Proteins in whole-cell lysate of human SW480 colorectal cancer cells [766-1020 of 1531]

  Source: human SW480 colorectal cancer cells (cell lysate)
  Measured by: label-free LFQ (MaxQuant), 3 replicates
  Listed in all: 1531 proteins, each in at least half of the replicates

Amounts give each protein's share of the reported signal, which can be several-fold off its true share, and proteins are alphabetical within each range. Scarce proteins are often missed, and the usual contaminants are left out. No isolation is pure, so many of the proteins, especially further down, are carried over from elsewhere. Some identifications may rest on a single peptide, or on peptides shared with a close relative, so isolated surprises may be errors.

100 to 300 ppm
  ACO2 (Aconitate hydratase, mitochondrial) [A2A274]
  ADK (Adenosine kinase) [P55263] [known location: nucleus and cytoplasm]
  AIMP1 (Aminoacyl tRNA synthase complex-interacting multifunctional protein 1) [Q12904] [known location: nucleus and cytoplasm]
  AIMP2 (Aminoacyl tRNA synthase complex-interacting multifunctional protein 2) [Q13155] [known location: cytoplasm and cytosol]
  AP1G1 (AP-1 complex subunit gamma-1) [O43747] [known location: Golgi and cytoplasmic vesicle]
  APEH (Acylamino-acid-releasing enzyme) [C9JIF9]
  ARF6 (ADP-ribosylation factor 6) [P62330] [known location: cytoplasm and cytosol]
  ATAD3A (ATPase family AAA domain-containing protein 3A) [H0Y2W2]
  ATP5PD (ATP synthase peripheral stalk subunit d, mitochondrial) [O75947] [known location: mitochondrion]
  ATP6V1A (V-type proton ATPase catalytic subunit A) [P38606] [known location: cytoplasm and cytosol]
  BANF1 (Barrier-to-autointegration factor) [O75531] [known location: nucleus and chromosome]
  BOLA2 (BolA-like protein 2) [Q9H3K6] [known location: cytoplasm and nucleus]
  BRIX1 (Ribosome biogenesis protein BRX1 homolog) [Q8TDN6] [known location: nucleus and nucleolus]
  BUD31 (Protein BUD31 homolog) [P41223] [known location: nucleus]
  BZW1 (eIF5-mimic protein 2) [Q7L1Q6]
  CD81 (Tetraspanin) [E9PJK1]
  COPZ1 (Coatomer subunit zeta-1) [F8VVA7]
  COX5B (Cytochrome c oxidase subunit 5B, mitochondrial) [P10606] [known location: mitochondrion]
  CPT1A (Carnitine O-palmitoyltransferase 1, liver isoform) [P50416] [known location: mitochondrion]
  CSDE1 (Cold shock domain-containing protein E1) [O75534] [known location: cytoplasm and stress granule]
  CYRIB (CYFIP-related Rac1 interactor B) [Q9NUQ9] [known location: membrane and mitochondrion]
  DCXR (L-xylulose reductase) [J3KS22]
  DDX18 (ATP-dependent RNA helicase DDX18) [Q9NVP1] [known location: nucleus and nucleolus]
  DDX42 (ATP-dependent RNA helicase DDX42) [Q86XP3] [known location: cytoplasm and nucleus]
  DLAT (Acetyltransferase component of pyruvate dehydrogenase complex (EC 2.3.1.12)) [H0YDD4]
  DLST (Dihydrolipoyllysine-residue succinyltransferase component of 2-oxoglutarate dehydrogenase complex, mitochondrial) [P36957] [known location: mitochondrion and nucleus]
  DNAJA2 (DnaJ homolog subfamily A member 2) [O60884] [known location: membrane]
  EIF2S2 (Eukaryotic translation initiation factor 2 subunit 2) [P20042] [known location: cytoplasm and cytosol]
  EIF3D (Eukaryotic translation initiation factor 3 subunit D) [O15371] [known location: cytoplasm]
  EIF3G (Eukaryotic translation initiation factor 3 subunit G) [O75821] [known location: cytoplasm and nucleus]
  EIF5B (Eukaryotic translation initiation factor 5B) [O60841] [known location: cytoplasm]
  FARSA (Phenylalanine--tRNA ligase alpha subunit) [Q9Y285] [known location: cytoplasm]
  H1-0 (Histone H1.0) [P07305] [known location: nucleus and chromosome]
  HAT1 (Histone acetyltransferase type B catalytic subunit) [O14929] [known location: nucleus and mitochondrion]
  HDAC2 (Histone deacetylase 2) [Q92769] [known location: nucleus and cytoplasm]
  IDE (Insulin-degrading enzyme) [P14735] [known location: cytoplasm and cytosol]
  IDH1 (Isocitrate dehydrogenase [NADP] cytoplasmic) [O75874] [known location: cytoplasm and cytosol]
  ILK (Scaffold protein ILK) [Q13418] [known location: cell junction and focal adhesion]
  INF2 (Inverted formin-2) [Q27J81] [known location: cytoplasm and perinuclear region]
  IST1 (IST1 homolog) [P53990] [known location: cytoplasmic vesicle and cytoplasm]
  LAD1 (Ladinin-1 (Lad-1)) [E9PDI4]
  LIN7C (Protein lin-7 homolog C) [Q9NUP9] [known location: cell membrane and basolateral cell membrane]
  MCCC2 (Methylcrotonoyl-CoA carboxylase beta chain, mitochondrial) [Q9HCC0] [known location: mitochondrion]
  MOB1A (MOB kinase activator 1A) [Q9H8S9]
  MRTO4 (mRNA turnover protein 4 homolog) [Q9UKD2] [known location: nucleus and nucleolus]
  MTAP (S-methyl-5'-thioadenosine phosphorylase (EC 2.4.2.28) (5'-methylthioadenosine phosphorylase) (MTA phosphorylase) (MTAP) (MTAPase)) [B4DUC8]
  MTCH2 (Mitochondrial carrier homolog 2) [Q9Y6C9] [known location: mitochondrion]
  MTPN (Myotrophin) [P58546] [known location: cytoplasm and nucleus]
  MYG1 (MYG1 exonuclease) [Q9HB07] [known location: nucleus and nucleoplasm]
  MYO1B (Unconventional myosin-Ib) [E9PDF6]
  NAPG (Gamma-soluble NSF attachment protein) [Q99747] [known location: membrane and Golgi]
  NCAPD2 (Condensin complex subunit 1) [Q15021] [known location: nucleus and cytoplasm]
  NDUFS1 (NADH-ubiquinone oxidoreductase 75 kDa subunit, mitochondrial) [B4DJ81]
  NPM3 (Nucleoplasmin-3) [O75607] [known location: nucleus and nucleolus]
  NUP210 (Nuclear pore membrane glycoprotein 210) [Q8TEM1] [known location: nucleus and nuclear pore complex]
  NUP93 (Nuclear pore complex protein Nup93) [Q8N1F7] [known location: nucleus and nuclear pore complex]
  PGRMC1 (Membrane-associated progesterone receptor component 1) [O00264] [known location: microsome membrane and smooth endoplasmic reticulum membrane]
  PLS1 (Plastin-1) [Q14651] [known location: cytoplasm and cell projection]
  PPIF (Peptidyl-prolyl cis-trans isomerase F, mitochondrial) [P30405] [known location: mitochondrion]
  PRKAR1A (cAMP-dependent protein kinase type I-alpha regulatory subunit) [P10644] [known location: cell membrane]
  RALB (Ras-related protein Ral-B) [P11234] [known location: cell membrane and midbody]
  RPS29 (Small ribosomal subunit protein uS14) [P62273] [known location: cytoplasm and cytosol]
  RRBP1 (Ribosome-binding protein 1) [Q9P2E9] [known location: endoplasmic reticulum]
  RTCB (RNA-splicing ligase RtcB homolog) [Q9Y3I0] [known location: nucleus and cytoplasm]
  SAR1A (Small COPII coat GTPase SAR1A) [Q9NR31] [known location: endoplasmic reticulum and Golgi]
  SEC24C (Protein transport protein Sec24C) [P53992] [known location: cytoplasmic vesicle and copii-coated vesicle membrane]
  SERPINB6 (Serpin B6 (Serpin peptidase inhibitor, clade B (Ovalbumin), member 6, isoform CRA_d)) [A0A024QZX5]
  SKP1 (S-phase kinase-associated protein 1) [E5RJR5]
  SMC1A (Structural maintenance of chromosomes protein 1A) [Q14683] [known location: nucleus and chromosome]
  SMC2 (Structural maintenance of chromosomes protein 2) [O95347] [known location: nucleus and cytoplasm]
  SMS (Spermine synthase) [P52788]
  SNRNP70 (U1 small nuclear ribonucleoprotein 70 kDa) [P08621] [known location: nucleus and nucleoplasm]
  SRM (Spermidine synthase) [P19623]
  SRPRB (Signal recognition particle receptor subunit beta) [Q9Y5M8] [known location: endoplasmic reticulum]
  SUGT1 (Protein SGT1 homolog) [Q9Y2Z0] [known location: cytoplasm and nucleus]
  THRAP3 (Thyroid hormone receptor-associated protein 3) [Q9Y2W1] [known location: nucleus and nucleoplasm]
  TMEM33 (Transmembrane protein 33) [P57088] [known location: endoplasmic reticulum and melanosome]
  TOMM70 (Mitochondrial import receptor subunit TOM70) [O94826] [known location: mitochondrion]
  TRMT112 (Multifunctional methyltransferase subunit TRM112-like protein) [F5GX77]
  UBAP2L (Ubiquitin-associated protein 2-like) [F8W726]
  UBE2M (NEDD8-conjugating enzyme Ubc12) [P61081]
  UGDH (UDP-glucose 6-dehydrogenase) [O60701]
  UGP2 (UTP--glucose-1-phosphate uridylyltransferase) [A0A087WYS1]
  UQCRC2 (Cytochrome b-c1 complex subunit 2, mitochondrial) [H3BRG4]
  VASP (Vasodilator-stimulated phosphoprotein) [P50552] [known location: cytoplasm and cytoskeleton]
  VDAC3 (Non-selective voltage-gated ion channel VDAC3) [Q9Y277] [known location: mitochondrion and membrane]
  YKT6 (Synaptobrevin homolog YKT6) [O15498] [known location: cytoplasm and cytosol]

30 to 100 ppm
  ABCF2 (ATP-binding cassette sub-family F member 2) [Q9UG63]
  ACTL6A (Actin-like protein 6A) [O96019] [known location: nucleus]
  ADH5 (Alcohol dehydrogenase class-3) [P11766] [known location: cytoplasm]
  AGO1 (Protein argonaute-1) [Q9UL18] [known location: cytoplasm and p-body]
  AK1 (Adenylate kinase isoenzyme 1) [Q5T9B7]
  AK3 (GTP:AMP phosphotransferase AK3, mitochondrial) [Q9UIJ7] [known location: mitochondrion]
  AKR7A2 (Aflatoxin B1 aldehyde reductase member 2) [H3BLU7]
  ALDH7A1 (Alpha-aminoadipic semialdehyde dehydrogenase) [A0A1B0GTG2]
  ANP32E (Acidic leucine-rich nuclear phosphoprotein 32 family member E) [Q9BTT0] [known location: cytoplasm and nucleus]
  APMAP (Adipocyte plasma membrane-associated protein) [Q9HDC9] [known location: membrane]
  APOBEC3C (DNA dC->dU-editing enzyme APOBEC-3C) [Q9NRW3] [known location: nucleus and cytoplasm]
  ARL3 (ADP-ribosylation factor-like protein 3) [P36405] [known location: Golgi and cytoplasm]
  ASS1 (Argininosuccinate synthase) [P00966] [known location: cytoplasm and cytosol]
  ATP5L (ATP synthase subunit g, mitochondrial) [E9PN17]
  ATXN10 (Ataxin-10) [Q9UBB4] [known location: cytoplasm and perinuclear region]
  BLVRA (Biliverdin reductase A) [P53004] [known location: cytoplasm and cytosol]
  BZW2 (Basic leucine zipper and W2 domain-containing protein 2) [E7ETZ4]
  CARHSP1 (Calcium-regulated heat-stable protein 1) [Q9Y2V2] [known location: cytoplasm and p-body]
  CARS (Cysteine--tRNA ligase, cytoplasmic (cDNA FLJ59563, highly similar to Cysteinyl-tRNA synthetase (EC 6.1.1.16))) [B4DKY1]
  CAST (Calpastatin) [E7ES10]
  CBX1 (Chromobox protein homolog 1) [J3KS05]
  CBX5 (Chromobox protein homolog 5) [P45973] [known location: nucleus and chromosome]
  CDK6 (Cyclin-dependent kinase 6) [Q00534] [known location: cytoplasm and nucleus]
  CDV3 (Protein CDV3 homolog) [Q9UKY7] [known location: cytoplasm]
  CHCHD2 (Coiled-coil-helix-coiled-coil-helix domain-containing protein 2) [Q9Y6H1] [known location: nucleus and mitochondrion]
  CLNS1A (Methylosome subunit pICln) [P54105] [known location: cytoplasm and cytosol]
  CLUH (Clustered mitochondria protein homolog) [K7EIG1]
  CNN3 (Calponin-3) [Q15417]
  COPE (Coatomer subunit epsilon) [O14579] [known location: cytoplasm and Golgi]
  COPS3 (COP9 signalosome complex subunit 3) [Q9UNS2] [known location: cytoplasm and nucleus]
  CPNE3 (Copine-3) [O75131] [known location: nucleus and cytoplasm]
  CPSF6 (Cleavage and polyadenylation-specificity factor subunit 6) [F8WJN3]
  CPSF7 (Cleavage and polyadenylation-specificity factor subunit 7) [F5H669]
  CSNK2B (Casein kinase II subunit beta (CK II beta)) [Q5SRQ6]
  CTSB (Cathepsin B) [P07858] [known location: lysosome and melanosome]
  CUL4A (Cullin-4A) [Q13619]
  CYB5R3 (NADH-cytochrome b5 reductase 3) [P00387] [known location: endoplasmic reticulum and mitochondrion]
  CYC1 (Cytochrome c1, heme protein, mitochondrial) [P08574] [known location: mitochondrion]
  DBNL (Drebrin-like protein) [Q9UJU6] [known location: cytoplasm and cytoskeleton]
  DDT (D-dopachrome decarboxylase) [P30046] [known location: cytoplasm]
  DDX46 (Probable ATP-dependent RNA helicase DDX46) [Q7L014] [known location: nucleus and cajal body]
  DKFZp686J1372 (Epididymis luminal protein 189) [Q5HYB6]
  DNAJC9 (DnaJ homolog subfamily C member 9) [Q8WXX5] [known location: nucleus and cytoplasm]
  DNM1L (Dynamin-1-like protein) [O00429] [known location: cytoplasm and cytosol]
  DNM2 (Dynamin-2) [P50570] [known location: cytoplasm and cytoskeleton]
  DNMT1 (DNA (cytosine-5)-methyltransferase 1) [P26358] [known location: nucleus]
  DRG1 (Developmentally-regulated GTP-binding protein 1) [Q9Y295] [known location: nucleus and cytoplasm]
  ECH1 (Delta(3,5)-Delta(2,4)-dienoyl-CoA isomerase, mitochondrial) [Q13011] [known location: mitochondrion and peroxisome]
  ECHS1 (Enoyl-CoA hydratase, mitochondrial) [P30084] [known location: mitochondrion]
  EDF1 (Endothelial differentiation-related factor 1) [O60869] [known location: cytoplasm and nucleus]
  EIF3J (Eukaryotic translation initiation factor 3 subunit J) [O75822] [known location: cytoplasm]
  EIF5 (Eukaryotic translation initiation factor 5) [P55010] [known location: cytoplasm]
  ELOB (Elongin-B) [Q15370] [known location: nucleus]
  EMD (Emerin) [P50402] [known location: nucleus]
  EPCAM (Epithelial cell adhesion molecule) [B5MCA4]
  EPS8L2 (Epidermal growth factor receptor kinase substrate 8-like protein 2) [Q9H6S3] [known location: cytoplasm and cell projection]
  ERO1A (ERO1-like protein alpha) [Q96HE7] [known location: endoplasmic reticulum and Golgi]
  ERP44 (Endoplasmic reticulum resident protein 44) [Q9BS26] [known location: endoplasmic reticulum]
  ETHE1 (Persulfide dioxygenase ETHE1, mitochondrial) [M0QXB5]
  FDPS (Farnesyl pyrophosphate synthase) [P14324] [known location: cytoplasm]
  FLOT2 (Flotillin-2 (HCG1998851, isoform CRA_h)) [J3QLD9]
  G3BP2 (Ras GTPase-activating protein-binding protein 2) [Q9UN86] [known location: cytoplasm and stress granule]
  GLRX5 (Glutaredoxin-related protein 5, mitochondrial) [Q86SX6] [known location: mitochondrion]
  GNL3 (Guanine nucleotide-binding protein-like 3) [Q9BVP2] [known location: nucleus and nucleolus]
  GRSF1 (G-rich sequence factor 1) [H0Y8R1]
  GSN (Gelsolin) [A0A0A0MS51]
  GSR (Glutathione reductase, mitochondrial) [P00390] [known location: mitochondrion and cytoplasm]
  GTPBP4 (GTP-binding protein 4) [Q9BZE4] [known location: nucleus and nucleolus]
  HACD3 (Very-long-chain (3R)-3-hydroxyacyl-CoA dehydratase 3) [Q9P035] [known location: endoplasmic reticulum]
  HDLBP (Vigilin) [Q00341] [known location: cytoplasm and nucleus]
  HMGB3 (High mobility group protein B3) [E9PES6]
  IDH2 (Isocitrate dehydrogenase [NADP], mitochondrial) [P48735] [known location: mitochondrion]
  IDH3A (Isocitrate dehydrogenase) [H0YMU3]
  IRF2BP2 (Interferon regulatory factor 2-binding protein 2) [Q7Z5L9] [known location: cytoplasm and nucleus]
  JUP (Junction plakoglobin) [P14923] [known location: cell junction and adherens junction]
  KIF5B (Kinesin-1 heavy chain) [P33176] [known location: cytoplasm and cytoskeleton]
  LBR (Delta(14)-sterol reductase LBR) [Q14739] [known location: nucleus and endoplasmic reticulum]
  LMO7 (LIM domain only protein 7) [E9PMS6]
  LOC102724023 (Uncharacterized protein) [A0A096LNH5]
  LRRC47 (Leucine-rich repeat-containing protein 47) [Q8N1G4]
  MACROD1 (ADP-ribose glycohydrolase MACROD1) [Q9BQ69] [known location: nucleus]
  MAPK1 (Mitogen-activated protein kinase 1) [P28482] [known location: cytoplasm and cytoskeleton]
  MAT2B (Methionine adenosyltransferase 2 subunit beta) [Q9NZL9]
  MSH2 (DNA mismatch repair protein) [E9PHA6]
  MSH6 (DNA mismatch repair protein Msh6) [P52701] [known location: nucleus and chromosome]
  MTA2 (Metastasis-associated protein MTA2) [O94776] [known location: nucleus]
  MYDGF (Myeloid-derived growth factor) [M0QXF7]
  NAPA (Alpha-soluble NSF attachment protein) [M0R0Y2]
  NARS1 (Asparagine--tRNA ligase, cytoplasmic) [O43776] [known location: cytoplasm]
  NAXE (NAD(P)H-hydrate epimerase) [Q8NCW5] [known location: mitochondrion and secreted]
  NDUFS3 (NADH dehydrogenase [ubiquinone] iron-sulfur protein 3, mitochondrial) [O75489] [known location: mitochondrion]
  NDUFV2 (NADH dehydrogenase [ubiquinone] flavoprotein 2, mitochondrial) [E7EPT4]
  NSFL1C (NSFL1 cofactor p47) [Q9UNZ2] [known location: nucleus and Golgi]
  NUP155 (Nuclear pore complex protein Nup155) [O75694] [known location: nucleus and nuclear pore complex]
  OSBP (Oxysterol-binding protein 1) [P22059] [known location: cytoplasm and cytosol]
  OXCT1 (Succinyl-CoA:3-ketoacid coenzyme A transferase 1, mitochondrial) [P55809] [known location: mitochondrion]
  PABPC4 (Polyadenylate-binding protein (PABP)) [B1ANR0]
  PAFAH1B1 (Platelet-activating factor acetylhydrolase IB subunit beta) [P43034] [known location: cytoplasm and cytoskeleton]
  PCBD1 (Pterin-4-alpha-carbinolamine dehydratase) [P61457] [known location: cytoplasm and nucleus]
  PDAP1 (28 kDa heat- and acid-stable phosphoprotein) [Q13442]
  PDCD10 (Programmed cell death protein 10) [Q9BUL8] [known location: cytoplasm and Golgi]
  PDCD5 (Programmed cell death protein 5) [K7EQA1]
  PDHB (Pyruvate dehydrogenase E1 component subunit beta, mitochondrial) [P11177] [known location: mitochondrion]
  PDLIM4 (PDZ and LIM domain protein 4) [P50479] [known location: cytoplasm and cytoskeleton]
  PDLIM5 (PDZ and LIM domain protein 5) [Q96HC4] [known location: postsynaptic density and presynapse]
  PDS5A (Sister chromatid cohesion protein PDS5 homolog A) [Q29RF7] [known location: nucleus]
  PDXK (Pyridoxal kinase) [O00764] [known location: cytoplasm and cytosol]
  PEPD (Xaa-Pro dipeptidase) [P12955]
  PES1 (Pescadillo homolog) [B5MCF9]
  PFDN2 (Prefoldin subunit 2) [Q9UHV9] [known location: nucleus and cytoplasm]
  PFKL (ATP-dependent 6-phosphofructokinase, liver type) [P17858] [known location: cytoplasm]
  PGAM5 (Serine/threonine-protein phosphatase PGAM5, mitochondrial) [Q96HS1] [known location: mitochondrion]
  PLIN3 (Perilipin-3) [O60664] [known location: lipid droplet and endosome membrane]
  PNN (Pinin) [Q9H307] [known location: nucleus and cell junction]
  PNPO (Pyridoxine-5'-phosphate oxidase) [Q9NVS9]
  PPID (Peptidyl-prolyl cis-trans isomerase D) [Q08752] [known location: cytoplasm and nucleus]
  PPP1R2B (Protein phosphatase inhibitor 2 family member B) [Q6NXS1]
  PREP (Prolyl endopeptidase) [P48147] [known location: cytoplasm]
  PRPF6 (Pre-mRNA-processing factor 6) [O94906] [known location: nucleus and nucleoplasm]
  PSIP1 (PC4 and SFRS1-interacting protein) [O75475] [known location: nucleus]
  PSMB7 (Proteasome subunit beta type-7) [Q99436] [known location: cytoplasm and nucleus]
  PSMD10 (26S proteasome non-ATPase regulatory subunit 10) [B1AJY5]
  PSMD4 (26S proteasome non-ATPase regulatory subunit 4) [P55036]
  PSMG1 (Proteasome assembly chaperone 1) [O95456] [known location: cytoplasm and endoplasmic reticulum]
  PSPC1 (Paraspeckle component 1) [Q8WXF1] [known location: nucleus and nucleolus]
  PSPH (Phosphoserine phosphatase) [C9JBI3]
  PTK7 (Inactive tyrosine-protein kinase 7) [Q13308] [known location: membrane and cell junction]
  PYCR2 (Pyrroline-5-carboxylate reductase 2) [Q96C36] [known location: cytoplasm and mitochondrion]
  RAB21 (Ras-related protein Rab-21) [Q9UL25] [known location: endoplasmic reticulum and Golgi]
  RANBP2 (E3 SUMO-protein ligase RanBP2) [P49792] [known location: nucleus and nuclear pore complex]
  RBM3 (RNA-binding protein 3) [P98179] [known location: nucleus and cytoplasm]
  RBM4 (RNA-binding protein 4) [Q9BWF3] [known location: nucleus and nucleolus]
  RHEB (GTP-binding protein Rheb) [Q15382] [known location: endomembrane system and lysosome]
  RPL36AL (Ribosomal protein eL42-like) [Q969Q0] [known location: cytoplasm]
  RPL39P5 (Putative ribosomal protein eL39-like 5) [Q59GN2]
  RPRD1B (Regulation of nuclear pre-mRNA domain-containing protein 1B) [Q9NQG5] [known location: nucleus]
  RSU1 (Ras suppressor protein 1) [Q15404]
  RTRAF (RNA transcription, translation and transport factor protein) [Q9Y224] [known location: nucleus and cytoplasm]
  SAE1 (SUMO-activating enzyme subunit 1) [M0QZS6]
  SBDS (Ribosome maturation protein SBDS) [Q9Y3A5] [known location: cytoplasm and nucleus]
  SBF2 (Myotubularin-related protein 13) [Q86WG5] [known location: cytoplasm and perinuclear region]
  SDHB (Succinate dehydrogenase [ubiquinone] iron-sulfur subunit, mitochondrial) [P21912] [known location: mitochondrion]
  SLC16A1 (Monocarboxylate transporter 1) [P53985] [known location: cell membrane and basolateral cell membrane]
  SLC16A3 (Monocarboxylate transporter 4) [O15427] [known location: cell membrane and basolateral cell membrane]
  SMARCA4 (SMARCA4 isoform 2) [Q9HBD4]
  SMARCC2 (SWI/SNF complex subunit SMARCC2) [F8VXC8]
  SNX12 (Sorting nexin-12) [Q9UMY4] [known location: membrane]
  SPR (Sepiapterin reductase) [P35270] [known location: cytoplasm]
  SRI (Sorcin) [C9J0K6]
  SRSF9 (Serine/arginine-rich splicing factor 9) [Q13242] [known location: nucleus]
  SSR4 (Translocon-associated protein subunit delta) [P51571] [known location: endoplasmic reticulum]
  SYK (Tyrosine-protein kinase SYK) [P43405] [known location: cell membrane and cytoplasm]
  TAF15 (TATA-binding protein-associated factor 2N) [Q92804] [known location: nucleus and cytoplasm]
  TECR (Very-long-chain enoyl-CoA reductase) [Q9NZ01] [known location: endoplasmic reticulum]
  THOP1 (Thimet oligopeptidase) [P52888] [known location: cytoplasm]
  TMCO1 (Calcium load-activated calcium channel (Transmembrane and coiled-coil domains 1, isoform CRA_c)) [J3QQY2]
  TMOD3 (Tropomodulin-3) [Q9NYL9] [known location: cytoplasm and cytoskeleton]
  TMX1 (Thioredoxin-related transmembrane protein 1) [Q9H3N1] [known location: endoplasmic reticulum and mitochondrion]
  TXNDC12 (Thioredoxin domain-containing protein 12) [O95881] [known location: endoplasmic reticulum]
  TXNRD1 (Thioredoxin reductase 1, cytoplasmic) [E9PIR7]
  U2SURP (U2 snRNP-associated SURP motif-containing protein) [O15042] [known location: nucleus]
  UBA6 (Ubiquitin-like modifier-activating enzyme 6) [A0AVT1]
  UBXN1 (UBX domain-containing protein 1) [E9PJ81]
  USP7 (Ubiquitin carboxyl-terminal hydrolase 7) [Q93009] [known location: nucleus and cytoplasm]
  VPS29 (Vacuolar protein sorting-associated protein 29 (Vesicle protein sorting 29)) [F8VXU5]
  VPS4A (Vacuolar protein sorting-associated protein 4A) [Q9UN37] [known location: late endosome membrane and midbody]
  ZNF207 (BUB3-interacting and GLEBS motif-containing protein ZNF207) [J3QRS9]
  ZYX (Zyxin) [Q15942] [known location: cytoplasm and cytoskeleton]